Protein content of rat brain measured by Zeno SWATH DIA [1-284 of 2841]

Fresh-frozen rat brain was digested into peptides and analysed by micro-flow liquid chromatography with data-independent acquisition (Zeno SWATH) on a ZenoTOF 7600. The same digest was injected repeatedly as part of a method comparison across rat organs, and proteins were quantified with DIA-NN.

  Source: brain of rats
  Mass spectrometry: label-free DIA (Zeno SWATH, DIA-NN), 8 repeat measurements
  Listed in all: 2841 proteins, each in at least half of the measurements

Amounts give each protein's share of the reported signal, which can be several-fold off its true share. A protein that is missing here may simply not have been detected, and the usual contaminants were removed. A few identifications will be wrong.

1. Ckb Creatine kinase B-type [1.8%]
2. Mbp Myelin basic protein [1.4%]
3. Tuba4a Tubulin alpha-4A chain [1.4%]
4. Tubb4b Tubulin beta-4B chain [1.1%]
5. Ywhae 14-3-3 protein epsilon [1.1%]
6. Dpysl2 Dihydropyrimidinase-related protein 2 [0.92%]
7. Slc25a4 ADP/ATP translocase 1 [0.8%]
8. Cnp 2',3'-cyclic-nucleotide 3'-phosphodiesterase [0.79%]
9. Ywhaz 14-3-3 protein zeta/delta [0.77%]
10. Atp1a1 Sodium/potassium-transporting ATPase subunit alpha-1 [0.77%]
11. Calm1/Calm2/Calm3 Calmodulin-1 [0.72%]
12. Tubb3 Tubulin beta-3 chain [0.7%]
13. Tubb2a Tubulin beta-2A chain [0.66%]
14. Pkm Pyruvate kinase PKM [0.65%]
15. Eno1 Alpha-enolase [0.59%]
16. Mdh2 Malate dehydrogenase, mitochondrial [0.58%]
17. Aldoa Fructose-bisphosphate aldolase A [0.58%]
18. Mdh1 Malate dehydrogenase, cytoplasmic [0.56%]
19. Atp5f1b ATP synthase F(1) complex catalytic subunit beta, mitochondrial [0.56%]
20. Gnao1 Guanine nucleotide-binding protein G(o) subunit alpha [0.55%]
21. Tuba1c Tubulin alpha-1C chain [0.54%]
22. Vdac1 Non-selective voltage-gated ion channel VDAC1 [0.53%]
23. Stxbp1 Syntaxin-binding protein 1 [0.52%]
24. Ppia Peptidyl-prolyl cis-trans isomerase A [0.5%]
25. Dlat Dihydrolipoyllysine-residue acetyltransferase component of pyruvate dehydrogenase complex, mitochondrial [0.49%]
26. Atp1b1 Sodium/potassium-transporting ATPase subunit beta-1 [0.48%]
27. Pgk1 Phosphoglycerate kinase 1 [0.48%]
28. Vdac2 Non-selective voltage-gated ion channel VDAC2 [0.47%]
29. Ckmt1 Creatine kinase U-type, mitochondrial [0.46%]
30. Hspa8 Heat shock cognate 71 kDa protein [0.46%]
31. Ldhb L-lactate dehydrogenase B chain [0.46%]
32. Syn1 Synapsin-1 [0.45%]
33. Gapdh Glyceraldehyde-3-phosphate dehydrogenase [0.45%]
34. Thy1 Thy-1 membrane glycoprotein [0.44%]
35. Atp5f1a ATP synthase F(1) complex subunit alpha, mitochondrial [0.44%]
36. Slc25a5 ADP/ATP translocase 2 [0.44%]
37. Tubb5 Tubulin beta-5 chain [0.43%]
38. Actb/Actg1 Actin, cytoplasmic 1 [0.41%]
39. Hk1 Hexokinase-1 [0.4%]
40. Arf5 ADP-ribosylation factor 5 [0.4%]
41. Mif Macrophage migration inhibitory factor [0.39%]
42. Sncb Beta-synuclein [0.38%]
43. Mt-co2 Cytochrome c oxidase subunit 2 [0.38%]
44. Glul Glutamine synthetase [0.38%]
45. Cfl1 Cofilin-1 [0.37%]
46. Tpi1 Triosephosphate isomerase [0.37%]
47. Plp1 Myelin proteolipid protein [0.37%]
48. Camk2a Calcium/calmodulin-dependent protein kinase type II subunit alpha [0.36%]
49. Atp1a2 Sodium/potassium-transporting ATPase subunit alpha-2 [0.36%]
50. H4c2 Histone H4 [0.36%]
51. Gnb1 Guanine nucleotide-binding protein G(I)/G(S)/G(T) subunit beta-1 [0.36%]
52. Pcp4 Calmodulin regulator protein PCP4 [0.35%]
53. Uchl1 Ubiquitin carboxyl-terminal hydrolase isozyme L1 [0.34%]
54. Nefl Neurofilament light polypeptide [0.34%]
55. Slc25a3 Solute carrier family 25 member 3 [0.33%]
56. Cltc Clathrin heavy chain 1 [0.32%]
57. Hsp90ab1 Heat shock protein HSP 90-beta [0.32%]
58. Cox4i1 Cytochrome c oxidase subunit 4 isoform 1, mitochondrial [0.31%]
59. Aco2 Aconitate hydratase, mitochondrial [0.31%]
60. S100b Protein S100-B [0.31%]
61. Got2 Aspartate aminotransferase, mitochondrial [0.31%]
62. Ywhag 14-3-3 protein gamma [0.3%]
63. Cs Citrate synthase, mitochondrial [0.3%]
64. Dync1h1 Cytoplasmic dynein 1 heavy chain 1 [0.3%]
65. Acta1 Actin, alpha skeletal muscle [0.3%]
66. Gnb2 Guanine nucleotide-binding protein G(I)/G(S)/G(T) subunit beta-2 [0.29%]
67. Ina Alpha-internexin [0.29%]
68. Ldha L-lactate dehydrogenase A chain [0.29%]
69. Camk2g Calcium/calmodulin-dependent protein kinase type II subunit gamma [0.28%]
70. Nsf Vesicle-fusing ATPase [0.28%]
71. Hspe1 10 kDa heat shock protein, mitochondrial [0.28%]
72. Ywhab 14-3-3 protein beta/alpha [0.28%]
73. Eno2 Gamma-enolase [0.27%]
74. Sptan1 Spectrin alpha chain, non-erythrocytic 1 [0.27%]
75. Stx1b Syntaxin-1B [0.26%]
76. Got1 Aspartate aminotransferase, cytoplasmic [0.26%]
77. Atp1a3 Sodium/potassium-transporting ATPase subunit alpha-3 [0.26%]
78. Nme2 Nucleoside diphosphate kinase B [0.26%]
79. Rab3a Ras-related protein Rab-3A [0.25%]
80. Vsnl1 Visinin-like protein 1 [0.25%]
81. Atp5po ATP synthase peripheral stalk subunit OSCP, mitochondrial [0.25%]
82. Pebp1 Phosphatidylethanolamine-binding protein 1 [0.25%]
83. Syp Synaptophysin [0.25%]
84. Cox6c2 Cytochrome c oxidase subunit 6C-2 [0.25%]
85. Gnai2 Guanine nucleotide-binding protein G(i) subunit alpha-2 [0.24%]
86. Rac1 Ras-related C3 botulinum toxin substrate 1 [0.24%]
87. Septin7 Septin-7 [0.24%]
88. Cycs Cytochrome c, somatic [0.24%]
89. Ppp3ca Protein phosphatase 3 catalytic subunit alpha [0.24%]
90. Gulo L-gulonolactone oxidase [0.23%]
91. Prdx2 Peroxiredoxin-2 [0.23%]
92. Rab3c Ras-related protein Rab-3C [0.23%]
93. Cox5b Cytochrome c oxidase subunit 5B, mitochondrial [0.23%]
94. Sptbn2 Spectrin beta chain, non-erythrocytic 2 [0.22%]
95. Glud1 Glutamate dehydrogenase 1, mitochondrial [0.22%]
96. H2bc1 Histone H2B type 1-A [0.22%]
97. Rab6a Ras-related protein Rab-6A [0.21%]
98. Syn2 Synapsin-2 [0.21%]
99. Gfap Glial fibrillary acidic protein [0.21%]
100. Gpi Glucose-6-phosphate isomerase [0.21%]
101. H2ac18 Histone H2A type 2-A [0.21%]
102. Ywhah 14-3-3 protein eta [0.21%]
103. Hsp90aa1 Heat shock protein HSP 90-alpha [0.2%]
104. Map1lc3a Microtubule-associated protein 1 light chain 3 alpha [0.2%]
105. Pdha1 Pyruvate dehydrogenase E1 component subunit alpha, somatic form, mitochondrial [0.2%]
106. Hbb Hemoglobin subunit beta-1 [0.2%]
107. Atp5me ATP synthase F(0) complex subunit e, mitochondrial [0.19%]
108. Snca Alpha-synuclein [0.19%]
109. Pdhb Pyruvate dehydrogenase E1 component subunit beta, mitochondrial [0.19%]
110. Snap25 Synaptosomal-associated protein 25 [0.19%]
111. Tpm3 Tropomyosin alpha-3 chain [0.19%]
112. Hspd1 60 kDa heat shock protein, mitochondrial [0.19%]
113. Atp5mf ATP synthase F(0) complex subunit f, mitochondrial [0.18%]
114. Cd47 Leukocyte surface antigen CD47 [0.18%]
115. Atp5f1d ATP synthase F(1) complex subunit delta, mitochondrial [0.18%]
116. Rab1A Ras-related protein Rab-1A [0.18%]
117. Cox5a Cytochrome c oxidase subunit 5A, mitochondrial [0.18%]
118. Stmn1 Stathmin [0.18%]
119. Eno3 Beta-enolase [0.18%]
120. Dld Dihydrolipoyl dehydrogenase, mitochondrial [0.18%]
121. Ncam1 Neural cell adhesion molecule 1 [0.17%]
122. Pfn2 Profilin-2 [0.17%]
123. H3-3b Histone H3.3 [0.17%]
124. Gdi1 Rab GDP dissociation inhibitor alpha [0.17%]
125. Ap2m1 AP-2 complex subunit mu [0.17%]
126. Septin11 Septin-11 [0.17%]
127. Uqcrc1 Cytochrome b-c1 complex subunit 1, mitochondrial [0.17%]
128. Fkbp1a Peptidyl-prolyl cis-trans isomerase FKBP1A [0.17%]
129. Gdi2 Rab GDP dissociation inhibitor beta [0.17%]
130. Aldoc Fructose-bisphosphate aldolase C [0.16%]
131. Vamp2 Vesicle-associated membrane protein 2 [0.16%]
132. Pgam1 Phosphoglycerate mutase 1 [0.16%]
133. Dlst Dihydrolipoyllysine-residue succinyltransferase component of 2-oxoglutarate dehydrogenase complex, mitochondrial [0.16%]
134. Map2 Microtubule-associated protein 2 [0.16%]
135. Pygb Glycogen phosphorylase, brain form [0.16%]
136. Ncald Neurocalcin-delta [0.16%]
137. Park7 Parkinson disease protein 7 homolog [0.16%]
138. Cntn1 Contactin-1 [0.16%]
139. Syt1 Synaptotagmin-1 [0.16%]
140. Atp5f1c ATP synthase F(1) complex subunit gamma, mitochondrial [0.16%]
141. Uqcrc2 Cytochrome b-c1 complex subunit 2, mitochondrial [0.15%]
142. Rps27a Ubiquitin-ribosomal protein eS31 fusion protein [0.15%]
143. Slc1a2 Excitatory amino acid transporter 2 [0.15%]
144. Eef1a1 Elongation factor 1-alpha 1 [0.15%]
145. Prdx5 Peroxiredoxin-5, mitochondrial [0.15%]
146. Nptn Neuroplastin [0.15%]
147. Ap2b1 AP-2 complex subunit beta [0.15%]
148. Map1b Microtubule-associated protein 1B [0.15%]
149. Acot7 Cytosolic acyl coenzyme A thioester hydrolase [0.14%]
150. Atp5pf ATP synthase peripheral stalk subunit F6, mitochondrial [0.14%]
151. Ywhaq 14-3-3 protein theta [0.14%]
152. Gda Guanine deaminase [0.14%]
153. Idh3B Isocitrate dehydrogenase [NAD] subunit beta, mitochondrial [0.14%]
154. Atp2b1 Plasma membrane calcium-transporting ATPase 1 [0.14%]
155. Hnrnpa2b1 Heterogeneous nuclear ribonucleoproteins A2/B1 [0.14%]
156. Pfkm ATP-dependent 6-phosphofructokinase, muscle type [0.14%]
157. Ube2n Ubiquitin-conjugating enzyme E2 N [0.14%]
158. Ca2 Carbonic anhydrase 2 [0.14%]
159. Dbi Acyl-CoA-binding protein [0.13%]
160. Capza2 F-actin-capping protein subunit alpha-2 [0.13%]
161. Sirt2 NAD-dependent protein deacetylase sirtuin-2 [0.13%]
162. Ak1 Adenylate kinase isoenzyme 1 [0.13%]
163. Rala Ras-related protein Ral-A [0.13%]
164. Ap2a2 AP-2 complex subunit alpha-2 [0.13%]
165. Ndufv2 NADH dehydrogenase [ubiquinone] flavoprotein 2, mitochondrial [0.13%]
166. Gpm6a Neuronal membrane glycoprotein M6-a [0.13%]
167. Ran GTP-binding nuclear protein Ran [0.13%]
168. Atp6v1b2 V-type proton ATPase subunit B, brain isoform [0.13%]
169. Map6 Microtubule-associated protein 6 [0.13%]
170. Wdr1 WD repeat-containing protein 1 [0.13%]
171. Sh3gl2 Endophilin-A1 [0.13%]
172. Atp5pb ATP synthase peripheral stalk subunit b, mitochondrial [0.13%]
173. Tuba3a Tubulin alpha-3 chain [0.13%]
174. Hint1 Adenosine 5'-monophosphoramidase HINT1 [0.13%]
175. Rap1b Ras-related protein Rap-1b [0.13%]
176. Atp1b2 Sodium/potassium-transporting ATPase subunit beta-2 [0.12%]
177. Ppp3r1 Calcineurin subunit B type 1 [0.12%]
178. Dpysl3 Dihydropyrimidinase-related protein 3 [0.12%]
179. Phb1 Prohibitin 1 [0.12%]
180. Idh3a Isocitrate dehydrogenase [NAD] subunit alpha, mitochondrial [0.12%]
181. Pygm Glycogen phosphorylase, muscle form [0.12%]
182. Eif4a2 Eukaryotic initiation factor 4A-II [0.12%]
183. Actn4 Alpha-actinin-4 [0.12%]
184. Rhoa Transforming protein RhoA [0.12%]
185. Vdac3 Non-selective voltage-gated ion channel VDAC3 [0.12%]
186. Rab5a Ras-related protein Rab-5A [0.11%]
187. Atp2b4 Plasma membrane calcium-transporting ATPase 4 [0.11%]
188. Dnm1 Dynamin-1 [0.11%]
189. Sod1 Superoxide dismutase [Cu-Zn] [0.11%]
190. Lrrc7 Leucine-rich repeat-containing protein 7 [0.11%]
191. Prdx1 Peroxiredoxin-1 [0.11%]
192. Glo1 Lactoylglutathione lyase [0.11%]
193. Atp6v1e1 V-type proton ATPase subunit E 1 [0.11%]
194. Opcml Opioid-binding protein/cell adhesion molecule [0.11%]
195. Cplx2 Complexin-2 [0.11%]
196. Atp2a2 Sarcoplasmic/endoplasmic reticulum calcium ATPase 2 [0.11%]
197. Clta Clathrin light chain A [0.11%]
198. Prdx6 Peroxiredoxin-6 [0.11%]
199. Atp5pd ATP synthase peripheral stalk subunit d, mitochondrial [0.11%]
200. Uba1 Ubiquitin-like modifier-activating enzyme 1 [0.11%]
201. Bin1 Myc box-dependent-interacting protein 1 [0.11%]
202. Slc17a7 Vesicular glutamate transporter 1 [0.11%]
203. Slc25a11 Mitochondrial 2-oxoglutarate/malate carrier protein [0.11%]
204. Tkt Transketolase [0.11%]
205. Idh3g Isocitrate dehydrogenase [NAD] subunit gamma 1, mitochondrial [0.1%]
206. Prdx3 Thioredoxin-dependent peroxide reductase, mitochondrial [0.1%]
207. Cdc42 Cell division control protein 42 homolog [0.1%]
208. Pfn1 Profilin-1 [0.1%]
209. Uqcrfs1 Cytochrome b-c1 complex subunit Rieske, mitochondrial [0.1%]
210. Crmp1 Dihydropyrimidinase-related protein 1 [0.1%]
211. Rab11b Ras-related protein Rab-11B [0.1%]
212. Dnm1l Dynamin-1-like protein [0.1%]
213. Prkaca cAMP-dependent protein kinase catalytic subunit alpha [0.1%]
214. Sv2a Synaptic vesicle glycoprotein 2A [0.1%]
215. Sod2 Superoxide dismutase [Mn], mitochondrial [0.1%]
216. Alb Albumin [0.1%]
217. Map1a Microtubule-associated protein 1A [0.1%]
218. Fscn1 Fascin [0.1%]
219. Cap1 Adenylyl cyclase-associated protein 1 [0.1%]
220. Mapk1 Mitogen-activated protein kinase 1 [0.1%]
221. Actr2 Actin-related protein 2 [0.098%]
222. Dynll1 Dynein light chain 1, cytoplasmic [0.097%]
223. Myh10 Myosin-10 [0.097%]
224. Pfkp ATP-dependent 6-phosphofructokinase, platelet type [0.097%]
225. Dpysl5 Dihydropyrimidinase-related protein 5 [0.096%]
226. Actn1 Alpha-actinin-1 [0.095%]
227. Cox7a2 Cytochrome c oxidase subunit 7A2, mitochondrial [0.095%]
228. Ptms Parathymosin [0.095%]
229. Q00715 Histone H2B type 1 [0.094%]
230. Atp6v0a1 V-type proton ATPase 116 kDa subunit a 1 [0.093%]
231. Atp6v1f V-type proton ATPase subunit F [0.093%]
232. Suclg1 Succinate--CoA ligase [ADP/GDP-forming] subunit alpha, mitochondrial [0.093%]
233. Syngr1 Synaptogyrin-1 [0.093%]
234. Mapre3 Microtubule-associated protein RP/EB family member 3 [0.092%]
235. Ahcyl1 S-adenosylhomocysteine hydrolase-like protein 1 [0.092%]
236. Ndufs1 NADH-ubiquinone oxidoreductase 75 kDa subunit, mitochondrial [0.091%]
237. H1-4 Histone H1.4 [0.091%]
238. Mtpn Myotrophin [0.091%]
239. Atp5mg ATP synthase F(0) complex subunit g, mitochondrial [0.091%]
240. Amph Amphiphysin [0.09%]
241. Sdhb Succinate dehydrogenase [ubiquinone] iron-sulfur subunit, mitochondrial [0.09%]
242. Txn Thioredoxin [0.09%]
243. Trap1 Heat shock protein 75 kDa, mitochondrial [0.09%]
244. Cisd1 CDGSH iron-sulfur domain-containing protein 1 [0.09%]
245. Arpc2 Actin-related protein 2/3 complex subunit 2 [0.09%]
246. Mag Myelin-associated glycoprotein [0.09%]
247. Hnrnpk Heterogeneous nuclear ribonucleoprotein K [0.09%]
248. Arhgdia Rho GDP-dissociation inhibitor 1 [0.09%]
249. Slc1a3 Excitatory amino acid transporter 1 [0.089%]
250. Gls Glutaminase kidney isoform, mitochondrial [0.089%]
251. Ndufa10 NADH dehydrogenase [ubiquinone] 1 alpha subcomplex subunit 10, mitochondrial [0.087%]
252. Arf2 ADP-ribosylation factor 2 [0.087%]
253. Sirpa Tyrosine-protein phosphatase non-receptor type substrate 1 [0.086%]
254. Vim Vimentin [0.085%]
255. Hnrnpa3 Heterogeneous nuclear ribonucleoprotein A3 [0.085%]
256. Phb2 Prohibitin-2 [0.085%]
257. Hspa9 Stress-70 protein, mitochondrial [0.085%]
258. Mpc2 Mitochondrial pyruvate carrier 2 [0.085%]
259. Pacsin1 Protein kinase C and casein kinase substrate in neurons protein 1 [0.083%]
260. Abat 4-aminobutyrate aminotransferase, mitochondrial [0.083%]
261. Tpm1 Tropomyosin alpha-1 chain [0.083%]
262. Tagln3 Transgelin-3 [0.083%]
263. Gnaq Guanine nucleotide-binding protein G(q) subunit alpha [0.082%]
264. Ap2s1 AP-2 complex subunit sigma [0.082%]
265. Rab7a Ras-related protein Rab-7a [0.081%]
266. Ckmt2 Creatine kinase S-type, mitochondrial [0.081%]
267. Apoe Apolipoprotein E [0.081%]
268. Arpc1a Actin-related protein 2/3 complex subunit 1A [0.08%]
269. Eif5a Eukaryotic translation initiation factor 5A-1 [0.08%]
270. C1qbp Complement component 1 Q subcomponent-binding protein, mitochondrial [0.08%]
271. Plec Plectin [0.08%]
272. Eef2 Elongation factor 2 [0.079%]
273. Slc6a11 Sodium- and chloride-dependent GABA transporter 3 [0.079%]
274. Calr Calreticulin [0.079%]
275. Palm Paralemmin-1 [0.078%]
276. Gstm2 Glutathione S-transferase Mu 2 [0.078%]
277. Ube2v2 Ubiquitin-conjugating enzyme E2 variant 2 [0.078%]
278. Otub1 Ubiquitin thioesterase OTUB1 [0.077%]
279. Rpl6 Large ribosomal subunit protein eL6 [0.077%]
280. Ddah1 N(G),N(G)-dimethylarginine dimethylaminohydrolase 1 [0.077%]
281. Ndufs4 NADH dehydrogenase [ubiquinone] iron-sulfur protein 4, mitochondrial [0.076%]
282. Rtn4 Reticulon-4 [0.076%]
283. Canx Calnexin [0.076%]
284. Septin5 Septin-5 [0.076%]

Neuronal and glial proteins dominate: myelin basic protein, CNPase and myelin proteolipid protein from oligodendrocytes sit alongside synapsin-1, Munc18-1 (Stxbp1), beta-synuclein and CaMKII alpha from neurons. Brain creatine kinase and several tubulin isotypes, including neuron-specific beta-3 tubulin, are among the highest.